Sus scrofa OPA1 (OPA1 mitochondrial dynamin like GTPase)

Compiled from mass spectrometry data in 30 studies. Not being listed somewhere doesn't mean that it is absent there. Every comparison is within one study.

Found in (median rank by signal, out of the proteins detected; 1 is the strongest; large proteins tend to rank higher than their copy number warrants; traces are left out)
caudate nucleus | #180 of 5100 (1 study)
left ventricle | #280 of 5000 (1 study)
cerebral cortex | #300 of 4600 (1 study)
artery | #220 of 2100 (1 study)
right ventricle | #340 of 5000 (1 study)
anterior pituitary cells | #400 of 6400 (1 study)
right atrium | #400 of 5200 (1 study)
left atrium | #400 of 5200 (1 study)
oocytes | #370 of 1700 (1 study)
kidney | #580 of 3300 (1 study)
endometrium | #750 of 5100 (1 study)
bladder urothelium | #260 of 490 (1 study)
pituitary gland | #1000 of 6400 (1 study)
granulosa cells | #810 of 3700 (2 studies, 780 to 830)
heart left ventricle | #700 of 2400 (2 studies, 480 to 920)
pancreatic ductal organoids | #1400 of 8300 (1 study)
heart | #870 of 2400 (1 study)
proximal colon | #1100 of 3500 (1 study)
peripheral blood mononuclear cells | #1000 of 2800 (1 study)
ileum | #1200 of 3300 (1 study)
skeletal muscle | #1200 of 3000 (1 study)
longissimus dorsi muscle | #1500 of 5100 (1 study)
glomerulus | #800 of 1400 (1 study)
duodenum | #1300 of 3500 (1 study)
vocal fold | #930 of 1600 (1 study)
pancreas | #2000 of 6500 (2 studies, 1900 to 2000)
stomach fundus | #1200 of 2400 (1 study)
lung | #1700 of 4600 (1 study)
IPEC-J2 cells (Sus scrofa with Salmonella enterica) | #1200 of 2100 (1 study)
liver | #2000 of 5600 (1 study)
lung | #2100 of 6100 (1 study)
stomach pylorus | #1500 of 3000 (1 study)
cecum | #1700 of 3500 (1 study)
IPEC-J2 cells | #1300 of 2000 (1 study)
breast | #1400 of 2200 (1 study)
jejunum | #2000 of 3500 (1 study)
lung lower lobe | #2000 of 3200 (1 study)
lung upper lobe | #2000 of 2900 (1 study)
distal colon | #2100 of 3200 (1 study)

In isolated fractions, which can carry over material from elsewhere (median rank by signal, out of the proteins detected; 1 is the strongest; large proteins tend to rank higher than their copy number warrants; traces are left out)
artery, decellularized extracellular matrix | #150 of 2400 (1 study)
gastric parietal cells, tubulovesicles | #280 of 2400 (1 study)
liver, microsomes | #330 of 1800 (1 study)
gastric parietal cells, stimulation-associated vesicles | #440 of 2400 (1 study)

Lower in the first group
6 months vs 0 months old, small-body Lijiang pigs — longissimus dorsi muscle of small-body Lijiang pigs — 1.5× (n=3)